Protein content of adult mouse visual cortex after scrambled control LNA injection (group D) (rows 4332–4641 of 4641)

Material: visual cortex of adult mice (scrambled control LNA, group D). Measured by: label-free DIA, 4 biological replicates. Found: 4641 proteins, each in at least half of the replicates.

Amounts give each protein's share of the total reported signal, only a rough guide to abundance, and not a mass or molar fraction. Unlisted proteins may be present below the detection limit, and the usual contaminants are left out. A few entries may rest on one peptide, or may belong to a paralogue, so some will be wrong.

Rank,Symbol,Share (ppm),Detected in
4332,Isg15,7,4/4
4333,P01843,7,4/4
4334,Swap70,7,4/4
4335,Cnot10,7,4/4
4336,Amacr,7,4/4
4337,Ccm2,7,4/4
4338,Ilkap,6.9,4/4
4339,Cdk5r1,6.9,4/4
4340,Parvb,6.9,4/4
4341,Mavs,6.9,4/4
4342,Tor1aip2,6.8,4/4
4343,Cntnap5a,6.8,4/4
4344,Islr2,6.8,4/4
4345,Grm8,6.8,4/4
4346,Abtb3,6.8,4/4
4347,Galt,6.8,4/4
4348,Plrg1,6.8,4/4
4349,Epb41,6.8,4/4
4350,Rhoc,6.8,4/4
4351,Abca2,6.8,4/4
4352,Selenot,6.8,3/4
4353,Pcif1,6.7,4/4
4354,Ccar1,6.7,4/4
4355,Traf3,6.7,4/4
4356,Hid1,6.7,4/4
4357,Ccz1,6.7,4/4
4358,Slc5a3,6.7,4/4
4359,Bcar1,6.7,4/4
4360,Elovl1,6.6,4/4
4361,Rasgrp1,6.6,4/4
4362,Smarca5,6.5,4/4
4363,Rars2,6.5,4/4
4364,B3gat3,6.5,4/4
4365,Slc6a6,6.5,4/4
4366,Ldb1,6.5,4/4
4367,Tmem132a,6.5,4/4
4368,Ndufaf5,6.5,4/4
4369,Plxnc1,6.4,4/4
4370,Hmbs,6.4,4/4
4371,Ampd3,6.4,4/4
4372,Fbxo21,6.4,4/4
4373,Adi1,6.4,4/4
4374,Dock7,6.3,4/4
4375,Eif4e2,6.3,4/4
4376,Jcad,6.3,4/4
4377,Itgam,6.3,4/4
4378,Paqr4,6.3,4/4
4379,Dnajc10,6.3,4/4
4380,Serpinc1,6.2,4/4
4381,Ube2f,6.1,4/4
4382,Oxnad1,6.1,4/4
4383,Rusf1,6.1,4/4
4384,Ppp6r1,6.1,4/4
4385,Dhps,6.1,4/4
4386,Agtpbp1,6.1,4/4
4387,Grm4,6,4/4
4388,Sdk2,6,4/4
4389,Cdk18,6,4/4
4390,Stau1,6,4/4
4391,Ufl1,5.9,4/4
4392,Sh2d5,5.9,4/4
4393,Map4k3,5.9,4/4
4394,Thoc2,5.9,4/4
4395,Uckl1,5.9,4/4
4396,Gtf3c4,5.9,4/4
4397,Ttbk1,5.9,4/4
4398,Srrm1,5.9,4/4
4399,Cdkn2aip,5.9,4/4
4400,Fam185a,5.8,4/4
4401,Asph,5.8,4/4
4402,Dph5,5.8,4/4
4403,Eppk1,5.8,4/4
4404,Ripk4,5.8,4/4
4405,Vamp7,5.8,4/4
4406,Trir,5.8,2/4
4407,Hax1,5.8,4/4
4408,Leprotl1,5.8,4/4
4409,Fetub,5.7,4/4
4410,Napepld,5.7,4/4
4411,Fermt3,5.7,4/4
4412,Csf1r,5.7,4/4
4413,Bsdc1,5.7,4/4
4414,Cnnm2,5.7,4/4
4415,Mtmr12,5.7,4/4
4416,Ybx3,5.7,4/4
4417,Sco2,5.6,4/4
4418,Pgam2,5.6,4/4
4419,Pum2,5.5,4/4
4420,Podxl,5.5,4/4
4421,Amdhd2,5.4,4/4
4422,Tax1bp3,5.4,3/4
4423,Agbl4,5.4,4/4
4424,Q6PIU9,5.4,4/4
4425,Fhip2a,5.3,4/4
4426,Ccdc90b,5.3,4/4
4427,Ipo11,5.3,4/4
4428,Naa35,5.3,4/4
4429,Atp6v0e2,5.3,3/4
4430,Adcy3,5.3,4/4
4431,Sec23b,5.2,4/4
4432,Sdsl,5.2,4/4
4433,Ap4s1,5.2,4/4
4434,Ubxn2b,5.2,3/4
4435,Anxa1,5.2,4/4
4436,Crip1,5.2,4/4
4437,Hcls1,5.2,4/4
4438,Aqr,5.1,4/4
4439,Kdelr1,5.1,4/4
4440,Vps37b,5,4/4
4441,Rfk,5,4/4
4442,Bcap29,5,4/4
4443,Atrx,5,4/4
4444,Otud7a,5,4/4
4445,Ggact,5,4/4
4446,Mcam,4.9,4/4
4447,Angel2,4.9,4/4
4448,Rnf123,4.9,4/4
4449,Bnip3l,4.9,4/4
4450,Bag2,4.9,3/4
4451,F2,4.8,4/4
4452,Srd5a3,4.8,4/4
4453,Rdh11,4.8,4/4
4454,Sart1,4.8,4/4
4455,Usp19,4.8,4/4
4456,Ythdf2,4.8,4/4
4457,Ltn1,4.7,4/4
4458,Orm1,4.7,4/4
4459,Cul9,4.7,4/4
4460,Cradd,4.7,4/4
4461,Rprd2,4.6,4/4
4462,Lmtk2,4.6,4/4
4463,Disp2,4.6,4/4
4464,Mcf2l,4.6,4/4
4465,Cdk2ap1,4.6,4/4
4466,Oxld1,4.6,4/4
4467,Ankle2,4.6,4/4
4468,Acox3,4.5,4/4
4469,Mia2,4.5,3/4
4470,Hectd1,4.5,4/4
4471,Otub2,4.5,4/4
4472,Lage3,4.5,4/4
4473,Tspan14,4.5,4/4
4474,Cspg4,4.4,4/4
4475,Pcdhb18,4.4,4/4
4476,Tbl1xr1,4.4,4/4
4477,Sardh,4.4,3/4
4478,Usp22,4.4,4/4
4479,Lrfn4,4.3,2/4
4480,Cstf1,4.3,4/4
4481,Meak7,4.3,4/4
4482,Plg,4.3,4/4
4483,Ulk3,4.3,4/4
4484,Ormdl3,4.3,4/4
4485,Ctsc,4.3,4/4
4486,Glipr2,4.2,4/4
4487,Tapbp,4.2,3/4
4488,Cfd,4.2,4/4
4489,Bin2,4.1,4/4
4490,Thoc1,4.1,4/4
4491,Tbc1d7,4.1,2/4
4492,Ptpn4,4.1,4/4
4493,Clns1a,4.1,3/4
4494,Scamp2,4.1,4/4
4495,Tars2,4.1,4/4
4496,Sh3bp1,4.1,4/4
4497,Prelp,4.1,4/4
4498,Nup160,4,4/4
4499,Anapc1,4,4/4
4500,Ergic2,4,4/4
4501,Zswim8,4,2/4
4502,Chat,4,4/4
4503,Znfx1,4,4/4
4504,Smg9,3.9,4/4
4505,Kndc1,3.9,4/4
4506,Entpd5,3.9,4/4
4507,Nup107,3.9,3/4
4508,Psmd10,3.9,4/4
4509,Pdcl,3.9,4/4
4510,Coq10b,3.8,4/4
4511,Dnph1,3.8,2/4
4512,Rnf25,3.8,4/4
4513,Ttc33,3.8,4/4
4514,Mios,3.7,4/4
4515,Chlsn,3.7,3/4
4516,Ankib1,3.7,2/4
4517,Q8K207,3.7,4/4
4518,Custos,3.7,4/4
4519,Tor1a,3.7,3/4
4520,Ppp1r8,3.7,4/4
4521,Tmem240,3.6,2/4
4522,Aatk,3.6,4/4
4523,Mrps24,3.6,4/4
4524,Lgals3,3.5,3/4
4525,Mief1,3.5,4/4
4526,Tab1,3.5,3/4
4527,Q8BGC1,3.5,4/4
4528,Sfxn4,3.4,4/4
4529,Cbarp,3.4,4/4
4530,Pds5b,3.4,4/4
4531,Atg4c,3.3,4/4
4532,Tmem259,3.3,4/4
4533,Mrpl54,3.3,2/4
4534,Bola3,3.2,4/4
4535,Tgoln1,3.2,4/4
4536,Srpk1,3.2,4/4
4537,P01796,3.2,3/4
4538,Mrps6,3.1,4/4
4539,Dnajc19,3.1,4/4
4540,Sec24a,3.1,4/4
4541,Ppp1r3g,3,4/4
4542,Polr2l,3,4/4
4543,Tnrc6b,3,4/4
4544,S100a9,3,4/4
4545,Clpx,2.9,4/4
4546,Serpina6,2.9,4/4
4547,Wrnip1,2.9,3/4
4548,Sntb1,2.8,3/4
4549,Mrpl28,2.8,4/4
4550,Jph1,2.8,4/4
4551,Cracd,2.8,2/4
4552,Shisa9,2.8,2/4
4553,Sos1,2.8,4/4
4554,Pelo,2.8,4/4
4555,Tfip11,2.7,4/4
4556,Gdpd5,2.7,2/4
4557,Amfr,2.7,2/4
4558,Sun1,2.7,4/4
4559,Znf771,2.7,4/4
4560,Arl2bp,2.7,4/4
4561,Hmgn5,2.7,4/4
4562,Lrrc4,2.6,4/4
4563,Slc25a24,2.6,3/4
4564,P01636,2.6,3/4
4565,Fads1,2.5,4/4
4566,Lpcat2,2.5,4/4
4567,Nudt18,2.5,4/4
4568,Tspo,2.5,3/4
4569,Dcxr,2.5,4/4
4570,Gbp5,2.4,4/4
4571,Lgals3bp,2.4,3/4
4572,Bag1,2.4,3/4
4573,Msmo1,2.3,2/4
4574,Lpar1,2.3,4/4
4575,Pex16,2.3,4/4
4576,Qrich1,2.3,2/4
4577,Fbxo6,2.2,4/4
4578,Gbp2,2.1,3/4
4579,Arhgap12,2.1,4/4
4580,Nmes1,2.1,4/4
4581,Gskip,2.1,2/4
4582,Fv1,2.1,4/4
4583,Ddx3y,2.1,3/4
4584,Gpnmb,2,2/4
4585,Erbb4,2,4/4
4586,Col6a1,2,2/4
4587,Ss18l1,2,4/4
4588,Mup17/Mup6/Mup11/…,1.8,3/4
4589,Fbxo42,1.8,2/4
4590,Dvl1,1.8,4/4
4591,Ano8,1.7,2/4
4592,Mal,1.7,3/4
4593,Apoa4,1.7,4/4
4594,Serpinf1,1.5,2/4
4595,Ppp1r14b,1.5,3/4
4596,Dop1a,1.5,4/4
4597,Anapc5,1.5,4/4
4598,Nr2f2/Nr2f1,1.5,4/4
4599,Kcnt1,1.4,4/4
4600,Prpf38a,1.4,4/4
4601,Pde8a,1.4,4/4
4602,Bltp1,1.3,4/4
4603,Ptx3,1.3,2/4
4604,P33monox,1.3,4/4
4605,Prex2,1.2,4/4
4606,Szt2,1.2,4/4
4607,Dop1b,1.2,4/4
4608,Sltm,1.2,2/4
4609,Nup54,1.1,2/4
4610,Cfb,1.1,4/4
4611,H2bc14/H2bc9/H2bc18/…,1,4/4
4612,Slc25a32,1,2/4
4613,Slc24a3,0.95,3/4
4614,Nav3,0.94,4/4
4615,Pik3cb,0.9,2/4
4616,Lyst,0.86,4/4
4617,Ksr2,0.86,4/4
4618,Tmeff1,0.71,2/4
4619,Mrpl30,0.7,4/4
4620,Pde10a,0.68,2/4
4621,Polr2a,0.63,4/4
4622,Hacl1,0.61,2/4
4623,Ctdp1,0.6,4/4
4624,Larp7,0.56,4/4
4625,Adra2a,0.55,4/4
4626,Igfbp7,0.51,2/4
4627,Tmeff2,0.48,4/4
4628,Kctd10,0.48,4/4
4629,Rcn3,0.46,2/4
4630,Ndufc1,0.44,2/4
4631,Yaf2,0.42,4/4
4632,Lima1,0.33,4/4
4633,Cd151,0.32,4/4
4634,Tbc1d4,0.31,4/4
4635,Gpkow,0.11,3/4
4636,Q91WE4,0.11,2/4
4637,Znf787,0.071,3/4
4638,Luzp2,0.048,3/4
4639,Nhsl1,0.032,2/4
4640,Nalf1,0.018,2/4
4641,Grina,0.0001,2/4